Title: Dhdh Trans-1,2-dihydrobenzene-1,2-diol dehydrogenase, Mus musculus

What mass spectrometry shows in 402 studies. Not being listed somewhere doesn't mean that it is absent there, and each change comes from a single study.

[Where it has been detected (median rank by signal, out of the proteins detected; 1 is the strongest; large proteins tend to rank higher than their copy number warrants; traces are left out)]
• adipose tissue	#250 of 6500 (1 study)
• rectus femoris muscle	#210 of 2700 (1 study)
• subcutaneous adipose tissue	#360 of 6200 (2 studies, 270 to 450)
• gonadal adipose tissue	#450 of 6400 (1 study)
• brown adipose tissue	#360 of 3800 (12 studies, middle half 300 to 460)
• subcutaneous white adipose tissue	#490 of 6100 (3 studies, 430 to 500)
• visceral adipose tissue	#520 of 6300 (2 studies, 310 to 730)
• epididymal white adipose tissue	#490 of 4800 (5 studies, 300 to 1200)
• liver	#510 of 4500 (95 studies, middle half 370 to 660)
• gastrocnemius muscle	#440 of 3100 (6 studies, 260 to 520)
• triceps brachii muscle	#360 of 2000 (1 study)
• muscle	#540 of 3500 (3 studies, 500 to 1300)
• gonadal white adipose tissue	#300 of 1000 (1 study)
• extensor digitorum longus muscle	#550 of 3400 (2 studies, 420 to 690)
• skeletal muscle	#580 of 3200 (17 studies, middle half 480 to 970)
• quadriceps muscle	#610 of 3100 (3 studies, 390 to 1100)
• gonadal white adipocytes	#980 of 7600 (1 study)
• peripheral nerve	#610 of 2900 (1 study)
• MIN6 cells	#1000 of 8300 (1 study)
• nucleus pulposus	#800 of 4300 (1 study)
• peritoneal macrophages	#1100 of 6800 (1 study)
• primary hepatocytes	#930 of 4900 (2 studies, 400 to 1500)
• neural retina	#1100 of 6200 (2 studies, 770 to 1500)
• pancreatic islets	#1100 of 5900 (5 studies, 940 to 1900)
• soleus muscle	#980 of 4200 (7 studies, 660 to 1700)
• left ventricle	#1000 of 4700 (6 studies, 650 to 1500)
• glomeruli	#1500 of 9700 (1 study)
• retina	#1100 of 4500 (12 studies, middle half 970 to 1500)
• cone photoreceptors	#580 of 1100 (1 study)
• right ventricle	#1200 of 4800 (4 studies, 640 to 1300)
• heart	#1100 of 4200 (25 studies, middle half 1000 to 1600)
• tibialis anterior muscle	#790 of 2000 (3 studies, 520 to 810)
• sciatic nerve	#1300 of 5500 (6 studies, 800 to 2600)
• flexor digitorum brevis muscle	#730 of 1700 (1 study)
• hepatocytes	#1100 of 3900 (5 studies, 280 to 2000)
• right atrium	#1400 of 5500 (2 studies)
• heart left ventricle	#1200 of 4200 (5 studies, 940 to 2600)
• microglia	#1500 of 6100 (8 studies, middle half 1500 to 1700)
• heart infarct border zone	#1100 of 2900 (1 study)
• Hoxb8-derived macrophages	#1400 of 5100 (2 studies, 1200 to 1600)
• midbrain	#1500 of 5100 (1 study)
• diaphragm	#1600 of 6100 (1 study)
• tendon	#1300 of 3600 (1 study)
• preosteoclasts	#1600 of 5600 (1 study)
• muscle-tendon junction	#1300 of 3400 (1 study)
• left atrium	#1600 of 5300 (2 studies)
• N9 microglia	#1800 of 6300 (1 study)
• lung	#1800 of 6300 (14 studies, middle half 1500 to 2100)
• cultured microglia	#1900 of 7000 (1 study)
• peritoneal mast cells	#1600 of 4700 (1 study)
• AML cells	#1800 of 5600 (1 study)
• glomerulus	#1900 of 6100 (3 studies, 1300 to 3500)
• olfactory bulb	#1700 of 4800 (2 studies, 1100 to 2300)
• bone marrow	#2200 of 7600 (2 studies, 2100 to 2200)
• cortex	#1600 of 4200 (3 studies, 1300 to 2600)
• liver sinusoidal endothelial cells	#2000 of 6500 (1 study)
• aorta	#1700 of 4400 (3 studies, 1400 to 2400)
• nucleus accumbens	#1900 of 5400 (1 study)
• IMG microglial cells	#2300 of 7700 (2 studies, 2200 to 2400)
• cerebrospinal fluid	#1200 of 2000 (2 studies)
• thoracic aorta	#2400 of 7900 (1 study)
• brain endothelial cells	#2200 of 6400 (2 studies, 2000 to 2400)
• cardiomyocytes	#1200 of 1800 (3 studies, 360 to 1700)
• BV-2 cells	#2400 of 7100 (2 studies, 2300 to 2500)
• hypothalamus	#2200 of 6200 (6 studies, 1400 to 3300)
• immortalized bone marrow-derived macrophages	#1900 of 4400 (5 studies, 1400 to 3300)
• thymus	#2600 of 7900 (2 studies, 1700 to 3500)
• spleen	#2500 of 7500 (9 studies, middle half 1700 to 3100)
• kidney	#2300 of 5900 (16 studies, middle half 1800 to 2800)
• mammary xenograft tumor (Homo sapiens with Mus musculus)	#2700 of 8100 (1 study)
• forebrain	#2600 of 7600 (1 study)
• dorsal root ganglion macrophages	#1300 of 1900 (1 study)
• cecum	#1900 of 4200 (1 study)
• immortalized macrophages	#2100 of 4900 (1 study)
• synovial fluid	#1300 of 2000 (1 study)
• peritoneal exudate cells	#2100 of 4700 (1 study)
• astrocytes	#2600 of 6800 (2 studies, 2200 to 2900)
• bone marrow-derived macrophages	#2400 of 6200 (7 studies, 1700 to 3600)
• large intestine	#2700 of 7300 (1 study)
• lens fiber cells	#1500 of 2300 (1 study)
• mesangial cells	#1900 of 3500 (1 study)
• podocytes	#1900 of 3500 (1 study)
• RAW264.7 cells	#2300 of 5100 (4 studies, 1600 to 2500)
• cerebellum	#2600 of 6300 (6 studies, 1400 to 3500)
• neuroblastoma tumor	#3000 of 8200 (2 studies, 2800 to 3100)
• CGR8 cells	#2500 of 6000 (1 study)
• kidney glomerulus	#3100 of 8800 (1 study)
• hematopoietic progenitor cells	#2700 of 6600 (1 study)
• splenic red pulp macrophages	#2600 of 6400 (1 study)
• striatum	#2500 of 5700 (7 studies, 1600 to 4100)
• cortical astrocytes	#2700 of 6500 (1 study)
• spinal cord macrophages	#3100 of 8400 (1 study)
• cortical thymic epithelial cells	#1800 of 2900 (1 study)
• dentate gyrus	#2300 of 4700 (1 study)
• ovary	#2800 of 6900 (2 studies, 2300 to 3400)
• liver endothelial cells	#2200 of 4100 (1 study)
• brain	#2700 of 6000 (23 studies, middle half 2300 to 3000)
• fetal liver HSPCs	#2200 of 3800 (1 study)
• hippocampus	#2600 of 5200 (19 studies, middle half 2300 to 3300)
• dorsal root ganglion	#3200 of 7900 (3 studies, 2700 to 3800)
• lung tumor	#2700 of 5500 (1 study)
• glomerular endothelial cells	#2300 of 4000 (1 study)
• thalamus	#3400 of 8800 (1 study)
• granulosa cells	#2100 of 3200 (1 study)
• mast cells	#3100 of 6600 (1 study)
• pancreas	#3400 of 7400 (2 studies, 2700 to 4100)
• testis	#3700 of 8400 (3 studies, 3300 to 5500)
• intestine	#3600 of 8000 (1 study)
• bone marrow monocytes	#2600 of 4100 (1 study)
• colon (Mus musculus with Citrobacter rodentium)	#2800 of 4700 (1 study)
• cerebral cortex	#3400 of 6900 (6 studies, 2200 to 4300)
• colon	#3900 of 8800 (3 studies, 3500 to 4900)
• pluripotent stem cells	#3400 of 7000 (1 study)
• macrophages	#3100 of 5500 (2 studies, 2400 to 3800)
• MH22a cells	#3300 of 6300 (1 study)
• lung neutrophils	#2700 of 4000 (2 studies, 2600 to 2900)
• small intestine	#3600 of 6900 (1 study)
• bone marrow neutrophils	#2900 of 4200 (1 study)
• J774A.1 cells	#3500 of 5900 (1 study)
• γδT17 cells	#3500 of 6100 (1 study)
• prefrontal cortex	#3600 of 6300 (2 studies, 3400 to 3800)
• BMA3.1A7 cells	#3400 of 5500 (1 study)
• Hoxb8 progenitor cells	#3200 of 4800 (1 study)
• forearm bone	#3700 of 6400 (1 study)
• stomach	#4100 of 7700 (3 studies, 2800 to 4900)
• T cells	#4100 of 7400 (1 study)
• jejunum	#4300 of 7600 (2 studies, 3000 to 5600)
• gastruloids	#3700 of 5500 (1 study)
• embryonic stem cells	#4200 of 7200 (5 studies, 2700 to 5000)
• distal colon	#3900 of 6000 (1 study)
• proximal colon	#4000 of 5900 (1 study)
• blood myeloid cells	#4000 of 6000 (1 study)
• cytotoxic T cells	#4300 of 6800 (2 studies, 4000 to 4500)
• pelvis	#4100 of 6100 (1 study)
• ileum	#4100 of 6100 (1 study)
• blood progenitor cells	#4800 of 8300 (1 study)
• femur	#4300 of 6200 (1 study)
• kidney tubules	#4500 of 6600 (1 study)
• B cells	#4800 of 7000 (2 studies, 4400 to 5200)
• hepatoma cells	#6000 of 8600 (1 study)

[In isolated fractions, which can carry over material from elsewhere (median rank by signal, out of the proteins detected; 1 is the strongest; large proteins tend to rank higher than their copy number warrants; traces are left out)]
• liver, post-nuclear supernatant	#230 of 3800 (1 study)
• liver, cytoplasm	#360 of 6600 (1 study)
• gonadal white adipocytes, culture medium	#380 of 6900 (1 study)
• gastrocnemius muscle, soluble fraction	#390 of 4300 (1 study)
• liver, membranes	#520 of 3500 (1 study)
• primary hepatocytes, culture medium	#520 of 2900 (1 study)
• liver, nuclear extract	#1200 of 6500 (1 study)
• skeletal muscle, soluble fraction	#830 of 3100 (1 study)
• lung, nuclear extract	#1400 of 7400 (1 study)
• heart left ventricle, soluble fraction	#1200 of 5500 (1 study)
• kidney, nuclear extract	#1700 of 7200 (1 study)
• bone marrow, cytoplasm	#1700 of 7300 (1 study)
• brain microvessels, microvascular fragments	#2000 of 9100 (1 study)

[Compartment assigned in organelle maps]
• cytoplasm	liver

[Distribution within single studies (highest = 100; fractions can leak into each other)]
• liver 100, kidney 15, brain 12
• microglia 100, cultured microglia 50, BV-2 cells 36
• liver 100, brain 20, kidney 20
• gonadal adipose tissue 100, subcutaneous white adipose tissue 81, skeletal muscle 66, liver 59, down to small intestine 6
• sciatic nerve 100, dorsal root ganglion 39, dorsal spinal cord 21, paw skin 13
• fractions of neural stem cells: cytosol 100, whole 54, nucleus 27

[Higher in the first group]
• TLR9 ligand added vs none, in wild-type B cells stimulated with anti-IgM and anti-CD40, in splenic CD23+ B cells from mice, purified and stimulated in vitro: 1.4× (n=4)
• 4 weeks vs 1 week of age, in brain of C57BL/6J mice: 1.6× (n=9)
• Dot1l knockout vs wild type, in mouse CD8 T cells activated and expanded in culture for 8 days: 1.8× (n=4)
• SGC-0946 vs DMSO, in mouse CD8 T cells activated and expanded in culture for 8 days: quantified only in SGC-0946 (n=4)
• 48 h of epiblast-like cell induction vs untreated, in mouse embryonic stem cells (E14TG2a) differentiated towards epiblast-like cells: 3.3× (n=4)
• 72 h of epiblast-like cell induction vs untreated, in mouse embryonic stem cells (E14TG2a) differentiated towards epiblast-like cells: 4.6× (n=4)
• epiblast-like stem cells (72 h) vs 2iL ground state, in mouse E14Tg2a embryonic stem cells: 4.3× (n=3)
• 2iL to serum/LIF for 3 days vs 2iL, in mouse E14Tg2a embryonic stem cells: 1.7× (n=3)
• 48 h vs 0 h, in mouse embryonic stem cell-derived gastruloids: 1.8× (n=3)
• 72 h vs 0 h, in mouse embryonic stem cell-derived gastruloids: 2.7× (n=3)
• 96 h vs 0 h, in mouse embryonic stem cell-derived gastruloids: 2.1× (n=3)
• 120 h vs 0 h, in mouse embryonic stem cell-derived gastruloids: 1.6× (n=3)
• 4 weeks vs 1 week of age, in kidney of C57BL/6J mice: 3× (n=10)
• NPLC0393 vs no NPLC0393, both with CCl4, in liver of male C57BL/6 mice: 2.3× (n=3)
• 4 weeks vs 1 week of age, in liver of C57BL/6J mice: 2.5× (n=10)
• IgE, IL-4 and IL-33 vs untreated, in cultured primary mouse mast cells: 1.5× (n=4)
• 14-week-old vs 4-week-old females, in sciatic nerve of C57BL/6J mice: 1.6× (n=3)
• 4 weeks vs 1 week of age, in spleen of C57BL/6J mice: 2.5× (n=10)
• Mov10l1 conditional knockout vs littermate control, in testes of adult mice: 2× (n=5)
• NHWD870 (4 mg/kg, 3 weeks) vs untreated, in testis of six-week-old male C57 mice: 1.4× (n=3)

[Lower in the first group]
• activated vs naive, in primary B cells from mouse lymph nodes: 2.5× (n=3)
• LPS and IL-4 (24 h) vs naive, in CD19+ B cells sorted from lymph nodes of adult C57BL/6 mice: 1.6× (n=3)
• anti-IgM (40 h) vs naive, in B cells purified from lymph nodes of adult C57BL/6 mice: 4.2× (n=3)
• anti-IgM + anti-CD40 (40 h) vs naive, in B cells purified from lymph nodes of adult C57BL/6 mice: 3.4× (n=3)
• anti-IgM + anti-CD40 + IL-4 (40 h) vs naive, in B cells purified from lymph nodes of adult C57BL/6 mice: 2.8× (n=3)
• anti-IgM + IL-4 (40 h) vs naive, in B cells purified from lymph nodes of adult C57BL/6 mice: 2.2× (n=3)
• Hpb infection (day 14) vs naive, in mast cell ST2 cKO mice, in duodenum of adult MCPT5Cre x ST2f/f mast cell ST2 conditional knockout mice: 1.5× (n=4)
• 8 weeks high-fat diet vs 8 weeks regular chow, in epididymal visceral white adipose tissue of mice: 2.8× (n=5)
• 4 weeks high-fat diet then 4 weeks chow vs 8 weeks regular chow, in epididymal visceral white adipose tissue of mice: 4.7× (n=5)
• COX10 knockout vs wild type, in gastrocnemius muscle of adult male mice: 3.4× (n=3)
• cardiac-specific Cox10 knockout vs wild type, in heart of young mice: 1.6× (n=5)
• AAV wild-type Rbm20 vs PBS, in wild-type mice, in hearts of mice: 1.3× (n=4)
• Rbm20-R636Q homozygous (DCM) vs wild type, both given PBS, in hearts of mice: 2× (n=4)
• Rbm20 P635L knock-in vs wild type, in NP-40 soluble fraction of left ventricles of 14-17 week old mice: 1.4× (n=6)
• Rbm20 R636Q knock-in vs wild type, in NP-40 soluble fraction of left ventricles of 14-17 week old mice: 1.5× (n=6)
• Pam3CSK4 priming then transfected Kdo2-lipid A vs untreated, in immortalized bone-marrow-derived macrophages from mice: 1.8× (n=3)
• Pam3CSK4 priming then transfected lipid IVa vs untreated, in immortalized bone-marrow-derived macrophages from mice: 1.6× (n=3)
• LPS (6 h) vs untreated, in immortalized mouse macrophages (wild type): 2.6× (n=3)
• LPS (24 h) vs untreated, in immortalized mouse macrophages (wild type): 1.8× (n=3)
• LPS (6 h) vs untreated, in MARCKS knockout cells, in immortalized mouse macrophages with CRISPR MARCKS knockout: 1.8× (n=3)
• LPS (24 h) vs untreated, in MARCKS knockout cells, in immortalized mouse macrophages with CRISPR MARCKS knockout: 2.1× (n=3)
• wild-type Citrobacter rodentium infection vs uninfected, in intestinal epithelial cells isolated from the colon of mice: 3.6× (n=2)
• DEN-induced tumor vs saline-treated liver, in mitochondria isolated from liver of adult C3H/HeJ mice: 3.3× (n=8)
• DEN-induced tumor vs nontumor tissue of DEN-treated mice, in mitochondria isolated from liver of adult C3H/HeJ mice: 2.7× (n=9)
• SEKI melanoma xenograft cachexia vs tumour-free controls, females, in liver of BALB/c nude mice: 1.4× (n=2)
• SEKI melanoma xenograft cachexia vs tumour-free controls, males, in liver of BALB/c nude mice: 1.4× (n=2)
• CCl4 vs olive oil control, in liver of male C57BL/6 mice: 2.1× (n=3)
• hepatocyte Tsc1 knockout with RagA GTP vs wild type, in livers of adult female mice after 24 h fasting: 1.7× (n=4)
• liver-specific Lonp1 knockout vs wild type, in liver of mice: 2.4× (n=3)
• hepatocyte-specific Atg7 knockout vs control, in cytoplasmic fraction of livers from 3-month-old C57BL/6 mice: 1.6×
• 32 °C vs 37 °C, both in 350 mOsm/l medium, in quiescent primary lung fibroblasts from mice, grown to confluence in culture: 1.3× (n=2)
• Pkp2 conditional knockout vs control, in right ventricle of mice: 1.5× (n=5)
• high-fat diet vs control diet, in visceral white adipose tissue of adult male C57BL/6 mice: 1.9× (n=6)

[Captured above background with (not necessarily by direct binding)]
• APEX2-CDK3 proximity labeling vs control AAV, in biotin-phenol proximity-labeled streptavidin pull-downs from AAV-infected primary mouse cortical neurons: quantified only in APEX2-CDK3 (n=3)

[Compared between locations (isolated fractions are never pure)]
• dorsal spinal cord vs dorsal root ganglia, in Mus musculus: 1.6× lower (n=6)
• BFP-positive vs reporter-negative cells, in FACS-sorted cells from mouse embryonic stem cell-derived gastruloids: 1.5× higher (n=3)
• kidney vs liver, ZT4, in Mus musculus nuclear extract: 1.6× lower (n=3)
• kidney vs liver, ZT7, in Mus musculus nuclear extract: 1.7× lower (n=3)
• kidney vs liver, ZT10, in Mus musculus nuclear extract: 5.2× lower (n=3)
• left atrium vs left ventricle, in heart tissue of mice: 2× lower (n=3)
• liver vs brain, in Mus musculus: 8.4× higher (n=2)
• liver vs brain, in Mus musculus: 5× higher (n=2)
• lung vs liver, ZT10, in Mus musculus nuclear extract: 4.2× lower (n=3)
• nucleus vs whole cell input, in mouse neural stem cells: 2× lower (n=4)
• nucleus vs cytosol, in mouse neural stem cells: 3.7× lower (n=4)
• sorted mast cells vs total peritoneal exudate cells, in Mus musculus: 2.3× higher (n=6)